## Uncharacterized protein (TGGT1_221470) in Toxoplasma gondii [S7UKF9]

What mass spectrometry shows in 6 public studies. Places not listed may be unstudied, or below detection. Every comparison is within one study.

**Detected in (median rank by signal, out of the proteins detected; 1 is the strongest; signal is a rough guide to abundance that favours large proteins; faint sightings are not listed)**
tachyzoites; #190 of 4400 (3 studies, 180 to 250)
cultured cells; #270 of 2600 (1 study)

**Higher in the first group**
Toxoplasma gondii infection vs uninfected, in cultured human cells: quantified only in infected (n=6)

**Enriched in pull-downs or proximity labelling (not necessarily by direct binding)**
SDHB-HA pull-down vs QCR2-HA pull-down, in anti-HA immunoprecipitations from Toxoplasma gondii tachyzoites: 2-fold (n=4)